Protein content of Synechocystis sp. PCC 6803 cell extracts expressing FLAG-tagged GFP [1-266 of 2398]

Synechocystis sp. PCC 6803 is a unicellular, freshwater cyanobacterium widely used as a model for oxygenic photosynthesis. These are total cell extracts from a strain expressing N-terminally FLAG-tagged GFP. The strain served as the control in a co-immunoprecipitation study of the ribonuclease RNase J.

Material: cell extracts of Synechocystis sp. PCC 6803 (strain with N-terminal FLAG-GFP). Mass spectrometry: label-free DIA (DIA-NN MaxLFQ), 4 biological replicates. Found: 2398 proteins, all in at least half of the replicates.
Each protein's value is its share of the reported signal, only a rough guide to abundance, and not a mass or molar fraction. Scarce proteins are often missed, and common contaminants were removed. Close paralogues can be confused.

| gene name | accession | description | share (%) |
| --- | --- | --- | --- |
| cpcA | Q54715 | C-phycocyanin alpha subunit | 16 |
| cpcB | Q54714 | C-phycocyanin beta subunit | 10 |
| apcA | Q01951 | Allophycocyanin alpha chain | 9.4 |
| apcB | Q01952 | Allophycocyanin beta chain | 3.2 |
| cbbS | P54206 | Ribulose bisphosphate carboxylase small subunit | 1.9 |
| cpcG | P73093 | Phycobilisome rod-core linker polypeptide CpcG | 1.8 |
| cpcC1 | P73203 | Phycobilisome 32.1 kDa linker polypeptide, phycocyanin-associated, rod 1 | 1.4 |
| tuf | P74227 | Elongation factor Tu | 1 |
| tig | Q55511 | Trigger factor | 0.9 |
| glnB | Q55247 | Nitrogen regulatory protein P-II | 0.89 |
| cbbL | P54205 | Ribulose bisphosphate carboxylase large chain | 0.87 |
| sll1621 | P73728 | Peroxiredoxin sll1621 | 0.85 |
| cpcC2 | P73204 | Phycobilisome 32.1 kDa linker polypeptide, phycocyanin-associated, rod 2 | 0.82 |
| gap2 | P80505 | Glyceraldehyde-3-phosphate dehydrogenase 2 | 0.81 |
| glnA | P77961 | Glutamine synthetase | 0.75 |
| apcE | Q55544 | Phycobiliprotein ApcE | 0.74 |
| apcF | P74551 | Allophycocyanin subunit beta-18 | 0.68 |
| psaB | P29255 | Photosystem I P700 chlorophyll a apoprotein A2 | 0.66 |
| slr1198 | P73348 | Rehydrin | 0.65 |
| psaA | P29254 | Photosystem I P700 chlorophyll a apoprotein A1 | 0.64 |
| groES | Q05971 | Co-chaperonin GroES | 0.63 |
| sll1873 | P74135 | Sll1873 protein | 0.6 |
| cpcD | P73202 | Phycobilisome 8.9 kDa linker polypeptide, phycocyanin-associated, rod | 0.57 |
| psaE | P12975 | Photosystem I reaction center subunit IV | 0.54 |
| ccmK1 | P72760 | Carboxysome shell protein CcmK1 | 0.53 |
| fbaA | Q55664 | Fructose-bisphosphate aldolase class 2 | 0.46 |
| groEL2 | P22034 | Chaperonin GroEL 2 | 0.45 |
| petH | Q55318 | Ferredoxin--NADP reductase | 0.42 |
| psbV | Q55013 | Photosystem II extrinsic protein V | 0.4 |
| psaD | P19569 | Photosystem I reaction center subunit II | 0.4 |
| hup | P73418 | DNA-binding protein HU | 0.37 |
| groEL1 | Q05972 | Chaperonin GroEL 1 | 0.37 |
| slr2094 | P73922 | D-fructose 1,6-bisphosphatase class 2/sedoheptulose 1,7-bisphosphatase | 0.37 |
| tktA | P73282 | Transketolase | 0.36 |
| ccmK2 | P72761 | Carboxysome shell protein CcmK2 | 0.36 |
| rplL | P23349 | Large ribosomal subunit protein bL12 | 0.36 |
| apcD | P72870 | Allophycocyanin subunit alpha-B | 0.34 |
| nrtA | P73452 | Nitrate/nitrite binding protein NrtA | 0.34 |
| lexA | P73722 | Transcription regulator LexA | 0.32 |
| dnaK2 | P22358 | Chaperone protein DnaK2 | 0.3 |
| psbO | P10549 | Photosystem II extrinsic protein O | 0.3 |
| rplE | P73308 | Large ribosomal subunit protein uL5 | 0.3 |
| atpD | P26527 | ATP synthase subunit beta | 0.29 |
| psbU | Q55332 | Photosystem II extrinsic protein U | 0.28 |
| hpf | P74518 | Ribosome hibernation promotion factor | 0.28 |
| atpA | P27179 | ATP synthase subunit alpha | 0.28 |
| fusA | P28371 | Elongation factor G 1 | 0.27 |
| apcC | Q01950 | Phycobilisome 7.8 kDa linker polypeptide, allophycocyanin-associated, core | 0.27 |
| trxA | P52231 | Thioredoxin | 0.26 |
| pgk | P74421 | Phosphoglycerate kinase | 0.26 |
| mrgA | P73321 | Protein MrgA | 0.25 |
| psaF | P29256 | Photosystem I reaction center subunit III | 0.25 |
| rplQ | P73296 | Large ribosomal subunit protein bL17 | 0.25 |
| psaL | P37277 | Photosystem I reaction center subunit XI | 0.25 |
| amiC | P74390 | Negative aliphatic amidase regulator | 0.25 |
| psbA2 | P16033 | Photosystem II protein D1 2 | 0.25 |
| petJ | P46445 | Cytochrome c6 | 0.25 |
| slr1963 | P74102 | Orange carotenoid-binding protein | 0.24 |
| sll0359 | P74426 | Sll0359 protein | 0.22 |
| rplM | P73294 | Large ribosomal subunit protein uL13 | 0.22 |
| thrS | Q55806 | Threonine--tRNA ligase | 0.21 |
| sll1559 | P74281 | Soluble hydrogenase 42 kD subunit | 0.21 |
| rplK | P36237 | Large ribosomal subunit protein uL11 | 0.2 |
| rpsD | P48939 | Small ribosomal subunit protein uS4 | 0.2 |
| psbC | P09193 | Photosystem II CP43 reaction center protein | 0.2 |
| prk | P37101 | Phosphoribulokinase | 0.2 |
| pnp | P72659 | Polyribonucleotide nucleotidyltransferase | 0.18 |
| gnd | P52208 | 6-phosphogluconate dehydrogenase, decarboxylating | 0.18 |
| sodB | P77968 | Superoxide dismutase [Fe] | 0.18 |
| rpsC | P73314 | Small ribosomal subunit protein uS3 | 0.18 |
| tal | P72797 | Transaldolase | 0.18 |
| ilvC | P29107 | Ketol-acid reductoisomerase (NADP(+)) | 0.17 |
| slr0483 | Q55176 | Slr0483 protein | 0.17 |
| rplI | P42352 | Large ribosomal subunit protein bL9 | 0.17 |
| ahcY | P74008 | Adenosylhomocysteinase | 0.17 |
| frr | P74456 | Ribosome-recycling factor | 0.17 |
| ppa | P80507 | Inorganic pyrophosphatase | 0.16 |
| psbD | P09192 | Photosystem II D2 protein | 0.16 |
| sll1130 | P73488 | Sll1130 protein | 0.16 |
| rpsE | P73304 | Small ribosomal subunit protein uS5 | 0.16 |
| rplR | P73305 | Large ribosomal subunit protein uL18 | 0.15 |
| eno | P77972 | Enolase | 0.15 |
| rpsK | P73298 | Small ribosomal subunit protein uS11 | 0.15 |
| cynS | Q55367 | Cyanate hydratase | 0.15 |
| rpsM | P73299 | Small ribosomal subunit protein uS13 | 0.15 |
| rpoA | P73297 | DNA-directed RNA polymerase subunit alpha | 0.15 |
| ilvD | P74689 | Dihydroxy-acid dehydratase | 0.15 |
| sqdB | P73128 | Sulfolipid biosynthesis protein SqdB | 0.15 |
| rpsI | P73293 | Small ribosomal subunit protein uS9 | 0.15 |
| rplS | P36239 | Large ribosomal subunit protein bL19 | 0.14 |
| rpsG | P74229 | Small ribosomal subunit protein uS7 | 0.14 |
| glgC | P52415 | Glucose-1-phosphate adenylyltransferase | 0.14 |
| serA | P73821 | D-3-phosphoglycerate dehydrogenase | 0.14 |
| slr0244 | P72700 | Slr0244 protein | 0.14 |
| guaB | P73853 | IMP dehydrogenase subunit | 0.14 |
| slr2025 | P73244 | Slr2025 protein | 0.13 |
| bfrA | P24602 | Bacterial ferritin | 0.13 |
| tsf | P74070 | Elongation factor Ts | 0.13 |
| hemE | P54224 | Uroporphyrinogen decarboxylase | 0.13 |
| slr0193 | Q55765 | RNA-binding protein | 0.13 |
| psb28 | Q55356 | Photosystem II reaction center Psb28 protein | 0.13 |
| rpsJ | P74226 | Small ribosomal subunit protein uS10 | 0.13 |
| rpe | P74061 | Ribulose-phosphate 3-epimerase | 0.13 |
| bfrB | P73287 | Bacterioferritin BfrB | 0.12 |
| rpmB | P72851 | Large ribosomal subunit protein bL28 | 0.12 |
| grpE | Q59978 | Protein GrpE | 0.12 |
| rpmA | P74267 | Large ribosomal subunit protein bL27 | 0.12 |
| clpR | P74466 | Putative ATP-dependent Clp protease proteolytic subunit-like | 0.12 |
| rpsR | P48946 | Small ribosomal subunit protein bS18 | 0.12 |
| rpmC | P73312 | Large ribosomal subunit protein uL29 | 0.12 |
| psbB | P05429 | Photosystem II CP47 reaction center protein | 0.12 |
| ndk | P74494 | Nucleoside diphosphate kinase | 0.11 |
| rplD | P73319 | Large ribosomal subunit protein uL4 | 0.11 |
| rplP | P73313 | Large ribosomal subunit protein uL16 | 0.11 |
| rpsN | P48944 | Small ribosomal subunit protein uS14 | 0.11 |
| rplF | P73306 | Large ribosomal subunit protein uL6 | 0.11 |
| argG | P77973 | Argininosuccinate synthase | 0.11 |
| ccmK4 | P73407 | Carboxysome shell protein CcmK4 | 0.11 |
| atpG | P17253 | ATP synthase gamma chain | 0.1 |
| ssr1480 | P73557 | RNA-binding protein | 0.1 |
| rplU | P74266 | Large ribosomal subunit protein bL21 | 0.1 |
| rps1A | P73530 | Small ribosomal subunit protein bS1A | 0.1 |
| rpsB | P74071 | Small ribosomal subunit protein uS2 | 0.1 |
| rpsL | P74230 | Small ribosomal subunit protein uS12 | 0.1 |
| rplA | P36236 | Large ribosomal subunit protein uL1 | 0.098 |
| rpsP | P74410 | Small ribosomal subunit protein bS16 | 0.098 |
| purH | P74741 | Bifunctional purine biosynthesis protein PurH | 0.097 |
| pdhB | P73405 | Pyruvate dehydrogenase E1 component subunit beta | 0.097 |
| rpsH | P73307 | Small ribosomal subunit protein uS8 | 0.097 |
| rplW | P73318 | Large ribosomal subunit protein uL23 | 0.096 |
| slr1299 | P72834 | UDP-glucose 6-dehydrogenase | 0.096 |
| rplC | P73320 | Large ribosomal subunit protein uL3 | 0.094 |
| odhB | P74510 | Dihydrolipoamide acetyltransferase component of pyruvate dehydrogenase complex | 0.094 |
| sat | P74241 | Sulfate adenylyltransferase | 0.094 |
| slr1852 | P73603 | Slr1852 protein | 0.094 |
| rplO | P73303 | Large ribosomal subunit protein uL15 | 0.093 |
| hemL | Q55665 | Glutamate-1-semialdehyde 2,1-aminomutase | 0.093 |
| GFP | GFP |  | 0.09 |
| slr1854 | P73605 | Slr1854 protein | 0.09 |
| sll1106 | P74720 | Sll1106 protein | 0.086 |
| gatA | P73558 | Glutamyl-tRNA(Gln) amidotransferase subunit A | 0.086 |
| ssl2874 | P74607 | Putative regulatory protein ssl2874 | 0.086 |
| rplV | P73315 | Large ribosomal subunit protein uL22 | 0.084 |
| rpsF | P73636 | Small ribosomal subunit protein bS6 | 0.084 |
| clpP3 | P74467 | Probable ATP-dependent Clp protease proteolytic subunit 3 | 0.084 |
| slr1855 | P73606 | Slr1855 protein | 0.083 |
| rpsS | P73316 | Small ribosomal subunit protein uS19 | 0.083 |
| slr1251 | P73789 | Peptidyl-prolyl cis-trans isomerase slr1251 | 0.083 |
| rplB | P73317 | Large ribosomal subunit protein uL2 | 0.083 |
| nirA | Q55366 | Ferredoxin--nitrite reductase | 0.082 |
| rplN | P73310 | Large ribosomal subunit protein uL14 | 0.08 |
| dapL | Q55828 | LL-diaminopimelate aminotransferase | 0.079 |
| rpsO | P72866 | Small ribosomal subunit protein uS15 | 0.078 |
| futA2 | Q55835 | Iron uptake protein A2 | 0.078 |
| slr0476 | Q55171 | Slr0476 protein | 0.077 |
| pepA | P73971 | Probable cytosol aminopeptidase | 0.077 |
| sll1665 | P72805 | Sll1665 protein | 0.076 |
| icd | P80046 | Isocitrate dehydrogenase [NADP] | 0.076 |
| fabG | P73574 | 3-oxoacyl-[acyl-carrier-protein] reductase | 0.075 |
| hemF | P72848 | Oxygen-dependent coproporphyrinogen-III oxidase | 0.074 |
| adk1 | P73302 | Adenylate kinase 1 | 0.072 |
| ytfC | P73037 | Peptidyl-prolyl cis-trans isomerase | 0.072 |
| clpP1 | P54416 | ATP-dependent Clp protease proteolytic subunit 1 | 0.071 |
| ccmM | P72758 | Carboxysome assembly protein CcmM | 0.07 |
| tpiA | Q59994 | Triosephosphate isomerase | 0.069 |
| moeB | P74344 | Molybdopterin biosynthesis MoeB protein | 0.068 |
| glgP | P73546 | Alpha-1,4 glucan phosphorylase | 0.068 |
| zwf | P73411 | Glucose-6-phosphate 1-dehydrogenase | 0.068 |
| purB | P74384 | Adenylosuccinate lyase | 0.068 |
| sll0576 | P74729 | HrEpiB | 0.068 |
| rpiA | Q55766 | Ribose-5-phosphate isomerase A | 0.067 |
| pdhA | P74490 | Pyruvate dehydrogenase E1 component subunit alpha | 0.066 |
| slr1034 | P73145 | Thylakoid-associated single-stranded DNA-binding protein slr1034 | 0.065 |
| rpoB | P77965 | DNA-directed RNA polymerase subunit beta | 0.064 |
| rpoC2 | P73334 | DNA-directed RNA polymerase subunit beta' | 0.064 |
| sll1830 | P73120 | Sll1830 protein | 0.064 |
| lpdA | P72740 | Dihydrolipoyl dehydrogenase | 0.064 |
| rps1b | P74142 | Small ribosomal subunit protein bS1B | 0.063 |
| slr0147 | P74446 | Slr0147 protein | 0.063 |
| sll1654 | P72817 | Universal stress protein Sll1654 | 0.063 |
| glnN | P77970 | Glutamine synthetase I beta | 0.062 |
| gpx2 | P73824 | Hydroperoxy fatty acid reductase Gpx2 | 0.06 |
| slr0151 | P74450 | Slr0151 protein | 0.06 |
| sll0293 | Q55547 | Sll0293 protein | 0.059 |
| rplT | P48957 | Large ribosomal subunit protein bL20 | 0.059 |
| petA | P26287 | Cytochrome f | 0.058 |
| pheT | P74296 | Phenylalanine--tRNA ligase beta subunit | 0.057 |
| purD | P74232 | Phosphoribosylamine--glycine ligase | 0.057 |
| sll0529 | Q55517 | Sll0529 protein | 0.057 |
| slr1780 | P72777 | Ycf54-like protein | 0.056 |
| vipp1 | Q55707 | Membrane-associated protein Vipp1 | 0.056 |
| sll7087 | Q6ZEB1 | CRISPR-associated RAMP Cmr4 | 0.056 |
| thyX | P73053 | Flavin-dependent thymidylate synthase | 0.056 |
| gltS | P55038 | Ferredoxin-dependent glutamate synthase 2 | 0.056 |
| gatB | P74215 | Aspartyl/glutamyl-tRNA(Asn/Gln) amidotransferase subunit B | 0.056 |
| chlI | P51634 | Magnesium-chelatase subunit ChlI | 0.056 |
| fcl | P72585 | GDP-L-fucose synthase | 0.055 |
| slr0039 | Q55458 | Uncharacterized protein slr0039 | 0.055 |
| glyA | P77962 | Serine hydroxymethyltransferase | 0.055 |
| rpoC1 | P74177 | DNA-directed RNA polymerase subunit gamma | 0.054 |
| efp | Q55119 | Elongation factor P | 0.054 |
| hemB | P77969 | Delta-aminolevulinic acid dehydratase | 0.053 |
| clpC | Q55662 | ATP-dependent Clp protease regulatory subunit | 0.052 |
| gltB | P55037 | Ferredoxin-dependent glutamate synthase 1 | 0.052 |
| slr1513 | P73954 | Membrane-associated protein slr1513 | 0.051 |
| ssr2998 | P72798 | Ssr2998 protein | 0.051 |
| atpC | P26533 | ATP synthase epsilon chain | 0.051 |
| ilvE | P54691 | Probable branched-chain-amino-acid aminotransferase | 0.05 |
| atpH | P27180 | ATP synthase subunit delta | 0.05 |
| sll0041 | Q55445 | Putative methyl-accepting chemotaxis protein sll0041 | 0.049 |
| acnB | P74582 | Aconitate hydratase B | 0.049 |
| sll0822 | Q55432 | Sll0822 protein | 0.048 |
| ssl0242 | P74470 | Ssl0242 protein | 0.048 |
| por | Q59987 | Light-dependent protochlorophyllide reductase | 0.048 |
| valS | Q55522 | Valine--tRNA ligase | 0.048 |
| kaiC3 | P74503 | Circadian clock protein KaiC3 | 0.048 |
| slr0001 | Q55660 | Slr0001 protein | 0.048 |
| slr1128 | P72655 | Uncharacterized protein slr1128 | 0.048 |
| sll1239 | P74001 | Sll1239 protein | 0.048 |
| atpF2 | P27183 | ATP synthase subunit b' | 0.047 |
| acsA | Q55404 | Acetyl-coenzyme A synthetase | 0.047 |
| ccmA | P72864 | Carboxysome formation protein | 0.047 |
| rpmI | P48959 | Large ribosomal subunit protein bL35 | 0.047 |
| slr1841 | P73409 | Slr1841 protein | 0.047 |
| slr1540 | P73424 | Slr1540 protein | 0.047 |
| sll0064 | Q55146 | Sll0064 protein | 0.047 |
| sll1089 | P74251 | Sll1089 protein | 0.045 |
| hemC | P73660 | Porphobilinogen deaminase | 0.045 |
| psbQ | P73048 | CyanoQ | 0.045 |
| guaA | P49057 | GMP synthase [glutamine-hydrolyzing] | 0.045 |
| sll0518 | Q55466 | Sll0518 protein | 0.045 |
| sll1785 | P73600 | Sll1785 protein | 0.044 |
| ribH | P73527 | 6,7-dimethyl-8-ribityllumazine synthase | 0.044 |
| rplJ | P23350 | Large ribosomal subunit protein uL10 | 0.044 |
| zntC | P73085 | Periplasmic binding protein component of an ABC type zinc uptake transporter | 0.043 |
| sll1784 | P73601 | Sll1784 protein | 0.043 |
| sir | P72854 | Sulfite reductase [ferredoxin] | 0.043 |
| glyS | Q55690 | Glycine--tRNA ligase beta subunit | 0.043 |
| psb27 | P74367 | Photosystem II lipoprotein Psb27 | 0.042 |
| folE | Q55759 | GTP cyclohydrolase 1 | 0.042 |
| murD | P73668 | UDP-N-acetylmuramoylalanine--D-glutamate ligase | 0.042 |
| sll0227 | P72704 | Probable peptidyl-prolyl cis-trans isomerase sll0227 | 0.042 |
| ssl2595 | P73587 | Ssl2595 protein | 0.041 |
| cysC | P72940 | Probable adenylyl-sulfate kinase | 0.041 |
| slr0947 | P74314 | OmpR subfamily | 0.041 |
| chlP | Q55087 | Geranylgeranyl diphosphate reductase | 0.041 |
| htpG | P74702 | Heat shock protein | 0.041 |
| rfbD | P72586 | GDP-mannose 4,6-dehydratase | 0.041 |
| pgi | P52983 | Glucose-6-phosphate isomerase | 0.041 |
| aroC | P23353 | Chorismate synthase | 0.04 |
| sll1305 | P73598 | Sll1305 protein | 0.04 |
| ccmP | Q55550 | Carboxysome shell protein CcmP | 0.04 |
| sll1762 | P73643 | Sll1762 protein | 0.04 |
| opcA | P73720 | Putative OxPP cycle protein OpcA | 0.04 |
| metK | P72871 | S-adenosylmethionine synthase | 0.039 |
| pilT | P74349 | Twitching mobility protein | 0.039 |
| slr0453 | P74690 | Probable phosphoketolase | 0.039 |
| pyrH | P74457 | Uridylate kinase | 0.038 |
| slr0670 | P72937 | Slr0670 protein | 0.038 |
| argC | P54899 | N-acetyl-gamma-glutamyl-phosphate reductase | 0.038 |
| argJ | P74122 | Arginine biosynthesis bifunctional protein ArgJ | 0.038 |
| katG | P73911 | Catalase-peroxidase | 0.038 |
| sll1298 | P73163 | Putative carboxymethylenebutenolidase | 0.037 |
| aspC | Q55679 | Aspartate aminotransferase | 0.037 |
| ilvH | Q55141 | Acetolactate synthase small subunit | 0.037 |
| slr0006 | Q55667 | Slr0006 protein | 0.037 |

The light-harvesting phycobilisome proteins, C-phycocyanin and allophycocyanin subunits with their linker polypeptides, make up the top of the list. This fits their role as the main antenna of cyanobacteria. Rubisco subunits, carboxysome shell proteins, photosystem I core subunits and chaperonins are also among the most abundant.